Sdc1 – Syndecan-1 in Rattus norvegicus [P26260]

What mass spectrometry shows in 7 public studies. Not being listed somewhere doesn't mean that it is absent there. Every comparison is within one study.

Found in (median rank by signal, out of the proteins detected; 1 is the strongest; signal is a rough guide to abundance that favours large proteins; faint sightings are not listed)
• cultured neuronal cells  rank 2700 of 6300 (1 study)
• heart primordium  rank 4100 of 7200 (1 study)
• INS-1 cells  rank 3500 of 5000 (1 study)
• INS-1E cells  rank 6200 of 10000 (1 study)

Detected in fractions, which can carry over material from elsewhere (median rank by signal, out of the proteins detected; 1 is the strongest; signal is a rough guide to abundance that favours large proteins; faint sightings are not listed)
• L6 myoblasts, membranes  rank 1200 of 6200 (1 study)

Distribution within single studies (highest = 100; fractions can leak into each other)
• tumor cell spheroids 100, microvascular fragment spheroids 34, angiotumoroids 26

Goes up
• primary cells from DMBA-induced mammary tumours of female Wistar rats, expanded in culture | 3D spheroid culture vs 2D monolayer culture | 4.6x (n=5)

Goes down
• angiotumoroids of primary rat breast tumor cells co-cultured with adipose-derived microvascular fragments in low-attachment culture vs spheroids of primary rat breast tumor cells grown in low-attachment culture | angiotumoroid (tumor cells plus microvascular fragments) vs tumor cell spheroid | 3.8x (n=4)
• membrane-enriched fraction of rat L6 myoblast cell line differentiated into myotubes | 1 day of differentiation vs undifferentiated myoblasts | 1.9x (n=3)
• membrane-enriched fraction of rat L6 myoblast cell line differentiated into myotubes | 3 days of differentiation vs undifferentiated myoblasts | 2.9x (n=3)
• membrane-enriched fraction of rat L6 myoblast cell line differentiated into myotubes | 7-day myotubes vs undifferentiated myoblasts | 4.8x (n=3)

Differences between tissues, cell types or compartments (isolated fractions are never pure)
• Rattus norvegicus INS-1E cells | membrane fraction vs total lysate | 1.5x higher (n=3)
• Rattus norvegicus INS-1E cells | nucleus vs total lysate | 2.1x higher (n=3)